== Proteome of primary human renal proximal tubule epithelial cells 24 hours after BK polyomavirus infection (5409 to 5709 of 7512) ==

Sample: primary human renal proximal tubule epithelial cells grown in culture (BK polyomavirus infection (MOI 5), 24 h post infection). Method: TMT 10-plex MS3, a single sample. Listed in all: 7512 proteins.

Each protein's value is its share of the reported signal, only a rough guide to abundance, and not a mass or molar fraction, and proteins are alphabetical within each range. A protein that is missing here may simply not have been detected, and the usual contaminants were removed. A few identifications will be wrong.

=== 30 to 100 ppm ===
Gene,Accession
AAAS,Q9NRG9
ADAT1,Q9BUB4
AFAP1L1,Q8TED9
AGO3,Q9H9G7
AGPAT5,Q9NUQ2
AKTIP,Q9H8T0
ANKRD54,Q6NXT1
ARL14EP,Q8N8R7
ARMCX1,Q9P291
ATG14,Q6ZNE5
ATG9A,Q7Z3C6
ATP8A1,Q9Y2Q0
ATPAF1,I3L448
AUP1,Q9Y679
BACC1,Q8IXM2
BACH1,O14867
BBS7,Q8IWZ6
BSDC1,Q9NW68
BUD13,Q9BRD0
C19orf47,Q8N9M1
CCNA2,P20248
CCNB2,O95067
CELSR1,Q9NYQ6
CENPB,P07199
CHMP4C,Q96CF2
CHPF2,Q9P2E5
CKAP2L,Q8IYA6
CLASRP,Q8N2M8
COL6A1,P12109
COMMD5,Q9GZQ3
CORO2A,Q92828
DCP2,Q8IU60
DEGS1,O15121
DHRS11,Q6UWP2
DNAJB4,Q9UDY4
DNAJB6,O75190
DTL,Q9NZJ0
DUSP11,O75319
EI24,O14681
EIF1,K7EM18
EIF1AD,Q8N9N8
ELAC1,Q9H777
EXOSC1,Q9Y3B2
FAM76A,Q8TAV0
FBXO28,Q9NVF7
FCHSD2,E9PG19
FURIN,P09958
GBP6,Q6ZN66
GDAP1,Q8TB36
GIGYF1,O75420
GNG5,P63218
GON4L,Q3T8J9
GPBP1,D4PHA4
GPSM1,Q86YR5
GRHL2,Q6ISB3
GRWD1,Q9BQ67
GTDC1,Q4AE62
H1-4,P10412
HOMER2,Q9NSB8
ICE1,Q9Y2F5
IGFBP2,P18065
IGSF8,Q969P0
ISCA2,Q86U28
ITFG2,Q969R8
KCTD12,Q96CX2
L7N2F9,L7N2F9
LARP1B,Q659C4
LMBRD2,Q68DH5
LPIN2,Q92539
LSM4,Q9Y4Z0
LYST,Q99698
LZTS2,Q9BRK4
MAPK6,Q16659
MAPK8IP3,Q9UPT6
MRPL12,P52815
MTFMT,Q96DP5
MZT2B,B8ZZ87
NAXD,Q8IW45
NDUFB4,O95168
NRIP1,P48552
PANK1,Q8TE04
PCBD2,Q9H0N5
PCDHGC3,Q9UN70
PDXP,Q96GD0
PHC3,Q8NDX5
PHF21A,Q96BD5
PHYHD1,Q5SRE7
PLA2G4B,P0C869
PLA2G6,O60733
PNKD,Q8N490
POLB,P06746
PPP1R3G,B7ZBB8
PRKAR2B,P31323
PRSS23,O95084
PTRHD1,Q6GMV3
PYGO2,Q9BRQ0
QTRT2,Q9H974
RAB23,Q9ULC3
RABIF,P47224
RAD51AP1,Q96B01
RAD54B,Q9Y620
RAPGEF2,Q9Y4G8
RASGRF2,O14827
RAVER2,Q9HCJ3
RBL2,Q08999
RDH14,Q9HBH5
RHOF,Q9HBH0
RING1,Q06587
SCAMP4,Q969E2
SEC22A,Q96IW7
SINHCAF,Q9NP50
SLC39A10,Q9ULF5
SLCO4A1,Q96BD0
SLX4IP,Q5VYV7
SLX9,Q9NSI2
SMG7,Q92540
SNRPC,P09234
SNX25,Q9H3E2
SOS2,Q07890
SP140L,Q9H930
SPRYD7,Q5W111
SPTLC3,Q9NUV7
STK17B,O94768
SUMF1,Q8NBK3
SUMO2,P61956
SUOX,P51687
SZT2,Q5T011
TAB2,Q9NYJ8
TAF2,Q6P1X5
TAF5L,O75529
TAF9,Q16594
TFCP2,Q12800
THBD,P07204
TIAM1,Q13009
TIMM23B,Q5SRD1
TMT1A,Q9H8H3
TNKS2,Q9H2K2
TOP3A,Q13472
TPRKB,Q9Y3C4
TRAPPC2L,Q9UL33
TRAPPC4,Q9Y296
TRPS1,Q9UHF7
TRPV2,Q9Y5S1
TSPAN9,B5MD23
TSTD2,Q5T7W7
TUT1,F5H0R1
TXNL4A,P83876
TYRO3,Q06418
UBE2G2,P60604
UBE2L6,O14933
UNC13D,Q70J99
UPF3A,Q9H1J1
ZDHHC2,Q9UIJ5
ZFYVE27,Q5T4F4
ZNF24,P17028

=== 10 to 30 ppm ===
Gene,Accession
ABHD13,Q7L211
ACSM3,Q53FZ2
AFF1,P51825
AGGF1,Q8N302
AHDC1,Q5TGY3
ALAD,P13716
ALS2,Q96Q42
ANAPC16,Q96DE5
ANKRD44,Q8N8A2
ARFRP1,Q13795
ARHGEF37,A1IGU5
ARID4A,P29374
ATG5,Q9H1Y0
ATP7A,Q04656
ATRN,O75882
BAZ2B,Q9UIF8
BCL7C,Q8WUZ0
BLOC1S6,H3BST1
BNIP3,Q12983
C11orf98,E9PRG8
CACNA2D1,P54289
CCDC59,Q9P031
CLIP4,Q8N3C7
COL7A1,Q02388
COPS9,Q8WXC6
COX17,Q14061
COX18,B7ZL88
CRTC2,Q53ET0
CTU2,H3BSW6
DCUN1D4,Q92564
DENND11,A4D1U4
DNAAF2,Q9NVR5
ERLEC1,Q96DZ1
ESPL1,Q14674
ESS2,Q96DF8
EVL,Q9UI08
EXO1,Q9UQ84
EZH1,Q92800
F8A1,P23610
FAF2,Q96CS3
FAM177A1,Q8N128
FCSK,Q8N0W3
FDX1,P10109
FHL3,Q13643
FILIP1,Q7Z7B0
GAREM1,Q9H706
GCAT,O75600
GINS2,Q9Y248
GLIPR2,Q9H4G4
GNPTG,Q9UJJ9
GPALPP1,Q8IXQ4
GTF3C6,Q969F1
GUCY1A1,Q02108
HAUS7,Q99871
HDAC4,P56524
INIP,Q9NRY2
ISCU,Q9H1K1
ITPRIP,Q8IWB1
JMJD6,Q6NYC1
JUNB,P17275
KATNB1,Q9BVA0
KMT5A,Q9NQR1
LCMT2,O60294
LDB1,Q86U70
LMF2,Q9BU23
LRCH3,Q96II8
LRIF1,Q5T3J3
MAML1,Q92585
MAPK9,P45984
MBLAC2,Q68D91
MBP,P02686
METTL6,Q8TCB7
MKNK1,Q9BUB5
MLF2,Q15773
MLLT3,P42568
MMS22L,Q6ZRQ5
MTG2,Q9H4K7
MTNAP1,Q9BSJ5
MYSM1,Q5VVJ2
NADK,O95544
NAF1,Q96HR8
NAV3,Q8IVL0
NGLY1,Q96IV0
NLRP2,Q9NX02
NOP53,Q9NZM5
NOSTRIN,Q8IVI9
NTAN1,Q96AB6
NUDT6,P53370
OGFRL1,Q5TC84
PAPOLG,Q9BWT3
PCSK9,Q8NBP7
PHF10,Q8WUB8
PHYH,O14832
PISD,Q9UG56
PLEKHM1,Q9Y4G2
POLE4,Q9NR33
PPP2R2D,Q66LE6
PRKRIP1,Q9H875
PRODH,O43272
PTPN3,P26045
RAB29,O14966
RAD9A,Q99638
RASSF4,Q9H2L5
RBKS,Q9H477
RBP1,P09455
REL,Q04864
RFFL,Q8WZ73
RHOQ,P17081
RNF10,Q8N5U6
SAP30,O75446
SEL1L3,Q68CR1
SLC38A9,Q8NBW4
SNRNP27,Q8WVK2
SNX29,Q8TEQ0
SOCS6,O14544
SPICE1,Q8N0Z3
SPINDOC,Q9BUA3
SUPT7L,O94864
SURF4,O15260
SYNPO,Q8N3V7
TADA2B,Q86TJ2
TAMM41,Q96BW9
TAPBPL,Q9BX59
TBC1D24,Q9ULP9
TCP11L1,E9PJ55
TFAP4,Q01664
TGIF1,Q15583
TIMM21,Q9BVV7
TMEM181,Q9P2C4
TMEM245,Q9H330
TMEM63B,Q5T3F8
TMTC4,Q5T4D3
TNFAIP1,Q13829
TNFRSF10A,O00220
TNFRSF1A,P19438
TRAPPC5,Q8IUR0
TRIM44,Q96DX7
TSC22D2,O75157
TTL,Q8NG68
TTYH3,Q9C0H2
UGT2A3,Q6UWM9
UQCC1,Q9NVA1
WDR54,Q9H977
ZNF385A,Q96PM9
ZNF574,Q6ZN55
ZNF629,Q9UEG4